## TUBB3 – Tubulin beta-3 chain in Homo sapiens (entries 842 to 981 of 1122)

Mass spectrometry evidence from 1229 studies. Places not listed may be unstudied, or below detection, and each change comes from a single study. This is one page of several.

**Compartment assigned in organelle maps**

  cytoplasm | MRC-5 cells, fibroblasts, HCT116 cells
  dense cytosol | MRC-5 cells, fibroblasts

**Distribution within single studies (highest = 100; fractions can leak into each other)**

  BT-549 cells 100, SUM185PE cells 77, HCC2157 cells 54, HCC1937 cells 37, down to MDA-MB-453 cells 21
  JSQ-3 cells 100, SQ20B cells 42, SCC61 cells 8
  cortical neurons 100, neural progenitor cells 15, induced pluripotent stem cells 3
  hepatic stellate cells 100, liver sinusoidal endothelial cells 77
  foreskin fibroblasts 100, embryoid bodies 62, induced pluripotent stem cells 49
  induced pluripotent stem cells 100, HT-29 cells 40, RKO cells 29
  ACHN cells 100, ECRF24 cells 57, Caki-1 cells 40, A-498 cells 38, down to Caki-2 cells 34
  RS4;11 cells cell surface 100, KOPN-8 cells cell surface 42, SEM cells cell surface 21, BV-173 cells cell surface 18, down to SUP-B15 cells cell surface 7
  NB4 cells 100, U-937 cells 74, KG-1 cells 42, OCI-AML3 cells 16, down to Mono-Mac-6 cells 12
  G-361 cells 100, SK-MEL-3 cells 30, RPMI-7951 cells 30, A375 cells 29, down to SH-4 cells 23
  SUP-B15 cells 100, RCH-ACV cells 91, TANOUE cells 89, HAL-01 cells 86, down to NALM-16 cells 4
  COR-L24 cells 100, TT cells 64, KYSE-270 cells 20, SU.86.86 cells 17
  foreskin fibroblasts 100, 2102Ep cells 23, embryonic stem cells 19
  subplate 100, striatum 83, cerebellar white matter 64, spinal cord 62, down to medial ganglionic eminence 25
  SK-N-AS cells 100, CAL-33 cells 44, HEK293T cells 22, Jurkat cells 19
  adipocytes 100, white adipose tissue 25, stromal vascular fraction 17
  RPE1 cells 100, U2OS cells 80, HCT116 cells 50, HEK293T cells 38
  SNU-182 cells 100, HLF cells 52, HLE cells 44, HuH-6 cells 37, down to HuH-1 cells 2
  NCI-H1975 cells 100, MCF7 cells 49, BLM cells 46, NCI-H2030 cells 44, down to A431 cells 5
  PANC-1 cells 100, MIA PaCa-2 cells 83, HPAC cells 44, SW1990 cells 39, down to Panc 10.05 cells 15
  SNU-182 cells 100, HLF cells 52, HLE cells 44, Huh-6 cells 37, down to HuH-1 cells 2
  NCI-H1975 cells culture medium 100, NCI-H23 cells culture medium 68, NCI-H1437 cells culture medium 26
  SH-SY5Y cells 100, NBL-S cells 68, NLF cells 42
  PANC-1 cells 100, PANC-1 and stellate cell co-culture 96, pancreatic stellate cells 8
  JHOC-5 cells 100, IGROV1 cells 35, SK-OV-3 cells 34, ES-2 cells 20, down to OVSAHO cells 5
  fractions of neural stem cells: cytosol 100, whole 81, nucleus 38
  fractions of HEK293T cells: whole 100, microsomes 81, SEC61b-positive ER membrane vesicles 47
  fractions of MDA-MB-231 cells: small extracellular vesicles 100, motile vesicles 43, blebbisomes 28, large extracellular vesicles 15

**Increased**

  22Rv1 prostate cancer cells vs benign RWPE-1 cells, both in MEM, in human 22Rv1 prostate cancer cells vs human RWPE-1 benign prostate epithelial cells: 18x (n=3)
  CR-1-31-B (10 nM, 36 h) vs DMSO, in human A375 melanoma cells: 1.9x (n=4)
  CR-1-31-B (10 nM, 36 h) vs DMSO, in BRAF-inhibitor-resistant human A375R melanoma cells selected with PLX4032: 1.7x (n=4)
  SARS-CoV-2 infection (24 h) vs mock, in human A549-ACE2 cells: 1.7x (n=4)
  BT-549 triple-negative breast cancer cells vs non-tumorigenic MCF-10A cells, in human BT-549 breast cancer cells vs human MCF-10A breast epithelial cells: 1.8x (n=9)
  SARS-CoV-2 infection (24 h) vs mock, in human Calu-3 cells: 1.9x (n=3)
  day 25 vs day 0 of differentiation, in human cerebral organoids derived from stem cells: 1.4x (n=4)
  day 43 vs day 0 of differentiation, in human cerebral organoids derived from stem cells: 2.4x (n=4)
  day 70 vs day 0 of differentiation, in human cerebral organoids derived from stem cells: 3.7x (n=4)
  day 120 vs day 0 of differentiation, in human cerebral organoids derived from stem cells: 3.5x (n=4)
  neurons vs neural progenitor cells, in cortical neurons differentiated from human induced pluripotent stem cells vs neural progenitor cells differentiated from human induced pluripotent stem cells: 6.3x (n=6)
  cortical organoids (IDMA medium) vs undifferentiated iPSCs, in 10-week cortical organoids differentiated from human induced pluripotent stem cells vs human induced pluripotent stem cells (UCLiOO017-A-1 line): 9.2x (n=3)
  cortical organoids (BrainPhys medium) vs undifferentiated iPSCs, in 10-week cortical organoids differentiated from human induced pluripotent stem cells vs human induced pluripotent stem cells (UCLiOO017-A-1 line): 11x (n=3)
  14 days of differentiation (PBS) vs undifferentiated, in human neural stem cells differentiated in culture for 14 days vs human neural stem cells in culture: 1.5x (n=3)
  3D bioreactor vs 2D plate culture, supermeres, in conditioned medium of human DiFi colorectal cancer cells: quantified only in Supermere 3D (n=3)
  doxycycline-induced EWSR1-ERG knockdown vs untreated, in human EW-3 Ewing sarcoma cells with doxycycline-inducible EWSR1-ERG shRNA: 1.6x (n=3)
  5 µM DDI199 (48 h) vs untreated, in patient-derived GNS166 glioma stem cells: 1.9x (n=3)
  TM9SF2 knockdown vs non-targeting shRNA control, in human H460 lung cancer cells: 1.6x (n=3)
  gefitinib-resistant HCC827/GR vs parental HCC827, in human HCC827 lung adenocarcinoma cells: 1.8x (n=3)
  hypoxia (1% O2, 1 week) vs normoxia (21% O2), in human HEK293 wild-type cells: 1.8x (n=3)
  NDUFB10 knockout vs wild type, in human HEK293T cells: 1.6x (n=3)
  14 days on 3D PDMS scaffolds vs day 0, in CD34-positive hematopoietic stem cells from mobilized peripheral blood of healthy donors, expanded in vitro: 1.9x (n=4)
  HNF4A DNA-binding domain deletion vs wild type, at day 9, in hepatic progenitor cells (day 9 of differentiation) derived from human embryonic stem cells: 4.2x (n=4)
  HNF4A SUMO consensus motif mutant (K365R, D367A) vs wild type, at day 9, in hepatic progenitor cells (day 9 of differentiation) derived from human embryonic stem cells: 2.2x (n=4)
  HNF4A DNA-binding domain deletion vs wild type, at day 16, in immature hepatocytes (day 16 of differentiation) derived from human embryonic stem cells: 2.1x (n=4)
  SARS-CoV infection (24 h) vs mock, in human Huh7 hepatoma cells: 1.4x (n=3)
  SARS-CoV infection (48 h) vs mock, in human Huh7 hepatoma cells: 1.4x (n=3)
  Zika virus infection vs mock, in empty-vector control cells, in human Huh7.5 hepatoma cells transduced with lentivirus: 1.9x (n=4)
  dengue virus 2 infection vs mock, in empty-vector control cells, in human Huh7.5 hepatoma cells transduced with lentivirus: 3x (n=5)
  Ngn2-induced neurons (18 days) vs hiPSCs, in human hiPSC-derived Ngn2-induced neurons vs human hiPSCs: 9.8x (n=2)
  differentiation time point 10 vs time point 1, in human iPSC-derived NGN2-induced glutamatergic neurons: 9.8x (n=2)
  day 4 vs day 0 of neuronal differentiation, in H9 human embryonic stem cells differentiating into induced neurons by NGN2 induction: 1.7x (n=2)
  day 6 vs day 0 of neuronal differentiation, in H9 human embryonic stem cells differentiating into induced neurons by NGN2 induction: 3.5x (n=2)
  day 8 vs day 0 of neuronal differentiation, in H9 human embryonic stem cells differentiating into induced neurons by NGN2 induction: 6.7x (n=2)
  day 10 vs day 0 of neuronal differentiation, in H9 human embryonic stem cells differentiating into induced neurons by NGN2 induction: 8.9x (n=2)
  day 12 vs day 0 of neuronal differentiation, in H9 human embryonic stem cells differentiating into induced neurons by NGN2 induction: 9x (n=2)
  9 days of differentiation vs undifferentiated iPSCs, in human iPSC-derived NGN2-induced glial-free excitatory neurons (igNeurons) differentiated from iPSCs: 40x (n=3)
  day 40 neurons vs undifferentiated iPSCs, in human iPSC-derived NGN2-induced glial-free excitatory neurons (igNeurons) differentiated from iPSCs: 40x (n=3)
  day 7 of neuronal induction vs undifferentiated iPSCs, in human iPSC-derived cells carrying doxycycline-inducible NGN2, cultured feeder-free: 42x (n=3)
  day 14 of neuronal induction vs undifferentiated iPSCs, in human iPSC-derived cells carrying doxycycline-inducible NGN2, cultured feeder-free: 42x (n=3)
  aneurysm tissue without thrombus vs control aorta, in infrarenal abdominal aorta tissue from human adults: 3.7x (n=5)
  Crohn's disease vs healthy control, in intestinal biopsies (ileum or colon) from newly diagnosed, treatment-naive patients and healthy controls: 1.5x (n=67)
  iPSC-derived endothelial cells (day 21) vs undifferentiated iPSCs, in human iPSC-derived endothelial cells vs human induced pluripotent stem cells: 3.9x (n=3)
  day 3 of neuronal differentiation vs undifferentiated iPSCs, in human KOLF2.1J iPSCs differentiated into neurons in culture: 1.8x (n=5)
  day 7 of neuronal differentiation vs undifferentiated iPSCs, in human KOLF2.1J iPSCs differentiated into neurons in culture: 4.2x (n=5)
  day 10 of neuronal differentiation vs undifferentiated iPSCs, in human KOLF2.1J iPSCs differentiated into neurons in culture: 5.2x (n=5)
  day 14 of neuronal differentiation vs undifferentiated iPSCs, in human KOLF2.1J iPSCs differentiated into neurons in culture: 7.4x (n=5); this study has 2 more such comparisons
  day 1 vs day 0 of doxycycline-induced NGN3 differentiation, in human NGN3-inducible iPSC-derived neurons (NGN3m line) differentiated in culture: 1.8x (n=3)
  day 3 vs day 0 of doxycycline-induced NGN3 differentiation, in human NGN3-inducible iPSC-derived neurons (NGN3m line) differentiated in culture: 6.7x (n=3)
  day 5 vs day 0 of doxycycline-induced NGN3 differentiation, in human NGN3-inducible iPSC-derived neurons (NGN3m line) differentiated in culture: 19x (n=3)
  day 5 vs day 3 of doxycycline-induced NGN3 differentiation, in human NGN3-inducible iPSC-derived neurons (NGN3m line) differentiated in culture: 2.7x (n=3)
  day 4 of differentiation vs day 0 iPSCs, in human Ff-I01 iPSCs differentiated into hepatocyte-like cells in 2D culture: 3.3x (n=2)
  day 7 of differentiation vs day 0 iPSCs, in human Ff-I01 iPSCs differentiated into hepatocyte-like cells in 2D culture: 2.1x (n=3)
  day 9 of differentiation vs day 0 iPSCs, in human Ff-I01 iPSCs differentiated into hepatocyte-like cells in 2D culture: 2.3x (n=3)
  day 11 of differentiation vs day 0 iPSCs, in human Ff-I01 iPSCs differentiated into hepatocyte-like cells in 2D culture: 1.8x (n=3)
  basal-out suspension culture vs Matrigel culture, both in differentiation medium for 6 days, in human jejunal enteroids derived from adult stem cells: 13x (n=4)
  RNF19B activation vs non-targeting control, both after CTL019 CAR-T cells, in human JeKo-1 mantle cell lymphoma cells with CRISPR activation: 1.9x (n=3)
  PMA vs untreated, in SNORD127-inactivated cells, in human K562 cells with SNORD127 gene inactivated: 2.3x (n=3)
  PMA vs untreated, in SNORD91A-inactivated cells, in human K562 cells with SNORD91A gene inactivated: 1.9x (n=4)
  ATP6V1E1 knockdown vs non-targeting control, in lysosomes isolated by Lyso-IP from human K562 CRISPRi cells (total lysosomal extract): 1.3x (n=3)
  imatinib-resistant ImR vs parental K562, both drug-free, in human K562 chronic myeloid leukemia cells and their imatinib-resistant derivative ImR: 1.3x (n=4)
  day 34 vs day 22 of differentiation, in kidney organoids differentiated from human induced pluripotent stem cells: 4.4x (n=3)
  10 nM R1881 vs ethanol vehicle, in human LNCaP cells grown in charcoal-stripped serum medium: 1.7x (n=3)
  day 15 of differentiation vs day 0, wild type, in human LUHMES cells differentiated towards neurons in culture: 6.4x (n=3)
  large cell neuroendocrine carcinoma vs adenocarcinoma, in early-stage non-small cell lung cancer tumours: 1.4x (n=10)
  TGF-β1 (10 days) vs untreated, in human MCF10A cells: 2x (n=2)
  FGF2 (24 h) vs control, in human MCF-7 breast cancer cells: 6.1x (n=3)
  FGF4 (24 h) vs control, in human MCF-7 breast cancer cells: 5.3x (n=3)
  palbociclib (7 days) vs DMSO, in serum-containing medium, in human MDA-MB-231 breast cancer cells: 1.3x (n=2)
  palbociclib (7 days) vs DMSO, serum-free medium for the last 24 h, in human MDA-MB-231 breast cancer cells: 1.3x (n=3)
  MDA-MB-231 triple-negative breast cancer cells vs non-tumorigenic MCF-10A cells, in human MDA-MB-231 breast cancer cells vs human MCF-10A breast epithelial cells: 1.7x (n=9)
  PMA (96 h) vs untreated, in human MO3.13 oligodendroglial cell line: 2.4x (n=3)
  PMA vs untreated, in human MO3.13 oligodendroglial cell line: 3x (n=3)
  differentiation time point 10 vs time point 1, in human iPSC-derived patterned motor neurons: 9.4x (n=2)
  CAF-induced MDSC vs immature dendritic cells, in monocyte-derived myeloid cells from healthy human blood donors: quantified only in CAF-induced MDSC (n=3)
  neural progenitor cells vs pluripotent stem cells, in neural progenitor cells differentiated from human induced pluripotent stem cells vs human induced pluripotent stem cells: 4.7x (n=6)
  3D neurosphere culture vs 2D monolayer culture, in iPSC-derived neural stem cells from human donors: 2x (n=5)
  day 21 neural stem cells vs day 0 iPSCs, in 3D neural stem cell spheroids derived from human SBAD2 iPSCs by neural induction vs human SBAD2 induced pluripotent stem cells: 5.2x (n=5)
  HPV8-E7 wild type vs empty vector, in culture supernatant of human N/TERT keratinocytes grown on fibronectin: 1.5x (n=6)
  ALAS1 sgRNA vs scrambled sgRNA, 6 days after doxycycline, in human OCI-AML3 acute myeloid leukemia cells with doxycycline-induced sgRNA expression: 1.6x (n=4)
  BCL2 inhibitor (72 h) vs DMSO, in human high-grade serous ovarian cancer cells: 2.2x (n=3)
  acinar cell carcinoma vs normal, in formalin-fixed paraffin-embedded pancreas tissue from people: 2.1x (n=9)
  pancreatoblastoma vs normal, in formalin-fixed paraffin-embedded pancreas tissue from people: 5.8x (n=9)
  pancreatic ductal adenocarcinoma vs normal, in formalin-fixed paraffin-embedded pancreas tissue from people: 6.8x (n=9)
  PC3 prostate cancer cells vs benign RWPE-1 cells, both in MEM, in human PC3 prostate cancer cells vs human RWPE-1 benign prostate epithelial cells: 20x (n=3)
  cisplatin-induced drug-resistant cells vs parental, in single human PC3 prostate cancer cells: 5.1x (n=72)
  day 8 vs day 0 of neuronal induction, 2D culture, in human ReNcell neural stem cells differentiated into neurons: 1.9x (n=2)
  48 h after enzymatic dissociation vs undissociated monolayer, in human induced pluripotent stem cell-derived retinal pigment epithelium monolayers: 2.4x (n=3)
  vemurafenib-resistant vs vemurafenib-sensitive parental cells, in human RKO colon carcinoma cells: 1.8x (n=7)
  palbociclib alone (enlarged) vs palbociclib plus Torin1 for 6 days, in human RPE1 cells arrested in G1 with palbociclib: 1.3x (n=3)
  enlarged cells vs contact-inhibited cells, both in palbociclib for 6 days, in human RPE1 cells arrested in G1 with palbociclib: 1.4x (n=3)
  formic acid vs water resuspension of the pellet, in proteinase K-resistant amyloid-enriched pellet from human RT4 bladder cancer cells: quantified only in Formic acid (n=3)
  differentiated vs undifferentiated, wild type, in human SH-SY5Y neuroblastoma cells: 2.5x (n=3)
  7 days after wounding vs 1 day after wounding, in full-thickness skin biopsies from leg wounds of healthy older adults: 1.4x (n=14)
  CDS2 knockout vs control sgRNA, in human SK-MEL-2 melanoma cells: 1.8x (n=4)
  leiomyosarcoma vs undifferentiated pleomorphic sarcoma, in formalin-fixed paraffin-embedded soft tissue sarcoma tumours from patients: 1.6x (n=10)
  8 days vs 0 min of differentiation, in human pluripotent stem cells differentiating into cerebral organoids: 2.3x (n=4)
  MZ1-resistant vs parental, in human SUM159 breast cancer cells: 2.5x (n=4)
  day 90 vs day 60, in intact dorsal forebrain-enriched telencephalic organoids grown from human H9 embryonic stem cells: 1.3x (n=3)
  Sertoli cell only syndrome vs obstructive azoospermia with normal spermatogenesis, in formalin-fixed paraffin-embedded testis biopsies from men with azoospermia: 2.4x (n=9)
  Sertoli cell only syndrome vs hypospermatogenesis, in formalin-fixed paraffin-embedded testis biopsies from men with azoospermia: 1.7x (n=9)
  PMA-differentiated M0 macrophages vs undifferentiated THP-1 monocytes, in PMA-differentiated human THP-1 macrophages vs human THP-1 cells: 5x (n=3)
  2% DMSO vs N2B27 medium without DMSO, in human naive pluripotent stem cells differentiated in 2D culture toward trophectoderm: 1.6x
  prostratin vs untreated, in human U1 promonocytic cells latently infected with HIV-1: 1.4x (n=3)
  TBXT-inhibiting DARPin D4 vs control DARPin E3_5, both with IGFBP3 knockout, in human UM-Chor1 chordoma cells expressing Cas9: 1.7x (n=3)

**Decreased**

  long-term zinc treatment vs untreated, in human 22Rv1 prostate cancer cells: 1.5x (n=3)
  dBET6-resistant vs parental, in human A1847 ovarian cancer cells: 2x (n=4)
  thalidomide-degrader-resistant vs parental, in human A1847 ovarian cancer cells: 2x (n=4)
  adipogenic differentiation (14 days) vs undifferentiated, in human bone marrow-derived mesenchymal stromal cells expanded in culture: 2.3x (n=5)
  trastuzumab-resistant vs parental, in human BT-474 breast cancer cells: 2.3x